# Gallus gallus HNRNPA2B1, Heteroous nuclear ribonucleoprotein A2/B1

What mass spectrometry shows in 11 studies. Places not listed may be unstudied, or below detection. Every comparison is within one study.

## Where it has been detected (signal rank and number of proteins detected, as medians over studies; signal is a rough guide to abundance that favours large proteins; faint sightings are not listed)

- brain; no. 65 of 6300 (1 study)
- DT40 cells; no. 86 of 5100 (2 studies, 71 to 100)
- bursa of Fabricius (Gallus gallus with Reticuloendotheliosis virus); no. 160 of 5600 (1 study)
- chondrogenic micromass culture; no. 190 of 5900 (1 study)
- midbrain; no. 230 of 5800 (1 study)
- skeletal muscle; no. 100 of 1000 (1 study)
- embryonic fibroblasts; no. 170 of 2300 (1 study)
- liver; no. 200 of 3300 (2 studies, 170 to 240)
- breast muscle; no. 260 of 1300 (1 study)

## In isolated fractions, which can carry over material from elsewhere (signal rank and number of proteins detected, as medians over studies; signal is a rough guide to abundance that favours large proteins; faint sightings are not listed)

- DT40 cells, chromatin; no. 12 of 4200 (1 study)

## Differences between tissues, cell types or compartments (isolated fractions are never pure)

- migrasomes (collagen) vs cell body — Gallus gallus embryo cells — 2.8x lower (n=3)
- migrasomes (trypsin) vs cell body — Gallus gallus embryo cells — 2.6x lower (n=2)